LOC100061656 (Alpha-2-macroglobulin) in Equus caballus

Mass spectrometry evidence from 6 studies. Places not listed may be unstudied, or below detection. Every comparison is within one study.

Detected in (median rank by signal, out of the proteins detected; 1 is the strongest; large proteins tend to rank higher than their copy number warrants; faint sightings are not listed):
- common digital extensor tendon | rank 710 of 3800 (1 study)
- deep digital flexor tendon | rank 730 of 3900 (1 study)
- superficial digital flexor tendon | rank 940 of 4600 (1 study)
- right atrium | rank 1000 of 3000 (1 study)
- myofibroblasts | rank 1400 of 3200 (1 study)
- left atrium | rank 1300 of 2800 (2 studies, 1100 to 1500)
- left ventricle | rank 1400 of 2700 (1 study)
- articular cartilage | rank 1700 of 3000 (1 study)

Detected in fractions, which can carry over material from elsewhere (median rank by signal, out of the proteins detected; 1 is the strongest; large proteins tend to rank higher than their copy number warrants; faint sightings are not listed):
- blood plasma, depleted of abundant proteins | rank 26 of 930 (1 study)